Mus musculus Gpbp1 (Vasculin)

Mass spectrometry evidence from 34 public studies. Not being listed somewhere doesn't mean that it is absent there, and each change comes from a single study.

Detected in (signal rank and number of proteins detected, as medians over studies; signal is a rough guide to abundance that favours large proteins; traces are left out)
embryonic fibroblasts — rank 4300 of 9000 (1 study)
ML-1 cells — rank 3800 of 7000 (1 study)
CGR8 cells — rank 3800 of 6000 (1 study)
hepatoma cells — rank 4700 of 8600 (1 study)
CD8+ T cells — rank 4500 of 7300 (2 studies)
E0771 cells — rank 4100 of 6000 (1 study)
blood progenitor cells — rank 4800 of 8300 (1 study)
embryonic stem cells — rank 4500 of 6800 (6 studies, 2800 to 5200)
cytotoxic T cells — rank 4400 of 6600 (1 study)
T cells — rank 4800 of 7400 (1 study)
pluripotent stem cells — rank 4700 of 7000 (1 study)
podocytes — rank 5100 of 7400 (1 study)
C2C12 cells — rank 5000 of 7200 (1 study)

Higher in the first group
primary B cells from mouse lymph nodes | activated vs naive | 2× (n=3)
CD19+ B cells sorted from lymph nodes of adult C57BL/6 mice | LPS and IL-4 (24 h) vs naive | 1.7× (n=3)
B cells purified from lymph nodes of adult C57BL/6 mice | anti-IgM (40 h) vs naive | 1.6× (n=3)
B cells purified from lymph nodes of adult C57BL/6 mice | anti-IgM + anti-CD40 (40 h) vs naive | 1.9× (n=3)
B cells purified from lymph nodes of adult C57BL/6 mice | anti-IgM + anti-CD40 + IL-4 (40 h) vs naive | 1.7× (n=3)
primary CD4+ T cells from mice transduced with a Foxk1 vector vs primary CD4+ T cells from mice transduced with an empty vector | FOXK1 overexpression vs empty vector, both activated with CD3/CD28 for 48 h | 1.6× (n=4)
CD8+ T cells from wild-type mice | CD3/CD28 stimulation for 48 h vs not stimulated, Foxk1 knockout | 1.5× (n=4)
mouse oocytes and preimplantation embryos | late 2-cell embryo vs late 1-cell embryo | 2.4× (n=3)

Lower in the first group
mouse oocytes and preimplantation embryos | 8-cell embryo vs 4-cell embryo | 3× (n=3)
splenic B cells from Cd23-cre mice activated for 24 h on CD40L-expressing feeder cells with IL-4 | Eif4a1 knockout vs wild type | 2.5× (n=3)
primary CD4+ T cells from mice transduced with an empty vector | CD3/CD28 activation for 48 h vs non-stimulated, empty vector | 1.5× (n=4)
primary cortical neurons cultured from E16.5 C57BL/6 mouse embryos | NMDA-induced chemical LTD vs untreated | 2.1× (n=4)
MutuDC dendritic cell line from mouse | CpG vs mock | 1.9× (n=3)
primary hepatocytes isolated from liver of adult male C57BL/6NTac mice and 2D-cultured vs liver of adult male C57BL/6NTac mice | 24 h 2D culture of primary hepatocytes vs whole liver | quantified only in Liver (n=8)

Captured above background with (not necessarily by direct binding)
anti-FLAG pull-downs from Eif4a2-knockout mouse embryonic stem cells | FLAG-Eif4a2 isoform 1 pull-down vs empty FLAG vector | quantified only in Eif4a2 iso1 (n=3)
biotinylated proteins captured from hippocampal CA1 pyramidal neurons of mice | PSD95 intrabody-TurboID vs control TurboID, wild-type mice, 1 month | 2.4× (n=4)
biotinylated proteins captured from hippocampal CA1 pyramidal neurons of mice | Homer1 intrabody-TurboID vs control TurboID | 4.7× (n=4)
streptavidin pull-downs from biotin-labelled mouse IMCD3 cells | cilia-targeted BioID2 vs BioID2 alone, both wild type | 2.2× (n=6, technical repeats)

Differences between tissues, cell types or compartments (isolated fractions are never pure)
mouse neural stem cells | nucleus vs whole cell input | 1.6× lower (n=4)
mouse neural stem cells | nucleus vs cytosol | 1.6× lower (n=4)

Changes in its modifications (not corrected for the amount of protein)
S276 phosphorylation (Q6NXH3): quiescent primary lung fibroblasts from mice, grown to confluence in culture | 32 °C vs 37 °C, both in 350 mOsm/l medium | 1.5× higher (n=2)
S381 phosphorylation (Q6NXH3): mouse 3T3-L1 adipocytes differentiated in culture | insulin (100 nM, 10 min) vs no insulin, in control cells | 3.2× higher (n=6)
S381 phosphorylation (Q6NXH3): mouse 3T3-L1 adipocytes differentiated in culture | insulin (100 nM, 10 min) vs no insulin, in dexamethasone-treated cells | 2.8× higher (n=4)
S49 phosphorylation (Q6NXH3): ULK1/ULK2 double knockout mouse embryonic fibroblasts | HBSS starvation (1 h) vs fed DMEM, in ULK1-re-expressing cells | 2.2× lower (n=5)